# Clca4a, Calcium-activated chloride channel regulator 4A in Mus musculus

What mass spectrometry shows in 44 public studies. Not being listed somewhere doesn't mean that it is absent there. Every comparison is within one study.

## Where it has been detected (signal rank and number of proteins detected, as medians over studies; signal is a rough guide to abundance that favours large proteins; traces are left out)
* feces (Mus musculus with microbial community) — rank 18 of 170 (1 study)
* cecal contents (microbial community with Mus musculus) — rank 76 of 1800 (1 study)
* feces (microbial community with Mus musculus) — rank 48 of 500 (4 studies, 36 to 91)
* small intestine epithelium — rank 260 of 4200 (2 studies, 190 to 330)
* feces — rank 96 of 560 (2 studies, 47 to 150)
* colon epithelium (Mus musculus with Citrobacter rodentium) — rank 350 of 6300 (1 study)
* colon epithelial cells — rank 390 of 5800 (4 studies, 220 to 1300)
* intestinal villus — rank 170 of 1000 (1 study)
* colonic mucus — rank 320 of 1500 (1 study)
* jejunum — rank 620 of 5400 (3 studies, 270 to 2300)
* intestinal epithelial cells — rank 1200 of 7300 (1 study)
* cecal submucosal edema — rank 620 of 2100 (1 study)
* intestine — rank 1100 of 6000 (4 studies, 700 to 2300)
* cecum — rank 1000 of 4200 (1 study)
* intestinal organoids — rank 1300 of 4600 (3 studies, 370 to 2800)
* ileum — rank 1900 of 6100 (1 study)
* small intestine — rank 2000 of 6000 (2 studies, 940 to 3000)
* colon — rank 2000 of 4800 (7 studies, 1300 to 4700)
* distal colon — rank 3100 of 6000 (1 study)
* colon (Mus musculus with Citrobacter rodentium) — rank 2700 of 4700 (1 study)
* intestinal crypts — rank 2700 of 4100 (1 study)
* proximal colon — rank 3800 of 5900 (1 study)
* large intestine — rank 4300 of 7300 (1 study)
* heart — rank 4500 of 6800 (2 studies, 4300 to 4700)

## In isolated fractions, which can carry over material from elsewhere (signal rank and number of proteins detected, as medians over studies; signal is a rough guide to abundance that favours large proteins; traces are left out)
* feces, extracellular proteins (Mus musculus with microbial community) — rank 36 of 370 (1 study)
* intestinal organoids, mitochondria — rank 340 of 2700 (1 study)

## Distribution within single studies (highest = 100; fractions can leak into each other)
* intestinal villus 100, intestinal smooth muscle 17, intestinal crypt (Paneth cell-enriched) 10

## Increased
* brain of C57BL/6J mice; 4 weeks vs 1 week of age: 6.1× (n=9)
* cecum of adult female C57BL/6J mice; germ-free vs conventional microbiota: 2.2× (n=7)
* isolated colonic epithelial cells of mice; epithelial Dhps deletion vs floxed control, both infected with Citrobacter rodentium: 7.2× (n=3)
* EpCAM+ colonic epithelial cells sorted from distal colon of C57BL/6 mice; wild-type C. rodentium-attached cells (6 dpi) vs uninfected: 6.4× (n=3)
* EpCAM+ colonic epithelial cells sorted from distal colon of C57BL/6 mice; CRM12 C. rodentium-attached cells (6 dpi) vs uninfected: 6.3× (n=3)
* EpCAM+ colonic epithelial cells sorted from distal colon of C57BL/6 mice; C. rodentium-attached vs non-attached cells, wild-type infection at 6 dpi: 1.8× (n=3)
* EpCAM+ colonic epithelial cells sorted from distal colon of C57BL/6 mice; C. rodentium-attached vs non-attached cells, CRM12 infection at 6 dpi: 1.8× (n=3)
* mini-gut organoids grown from mouse Lgr5+ intestinal stem cells in Matrigel; differentiated enterocyte-like state (Wnt inhibition with IWP-2) vs crypt-like state (Wnt stimulation with CHIR99021): 6.7× (n=3)
* mini-gut organoids grown in Matrigel from mouse Lgr5+ intestinal stem cells; differentiated (Wnt inhibition, IWP-2) vs crypt-like (Wnt stimulation, CHIR99021): 6.8× (n=3)
* small intestinal organoids from VillinCreER T2 Cdk8 flox/flox Cdk19 knockout mice; 4-OHT-induced Cdk8 deletion (Cdk8/19 knockout) vs ethanol vehicle: 2× (n=3)

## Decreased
* faeces of mice; high-fat diet vs control diet: 1.5× (n=9)

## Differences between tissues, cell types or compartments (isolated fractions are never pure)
* laser-capture microdissected regions of mouse small intestine; crypt region (Paneth cell-enriched) vs villi: 8.8× lower (n=3)
* Mus musculus; epithelial cell-enriched fraction vs whole jejunum tissue: 2.6× higher (n=9)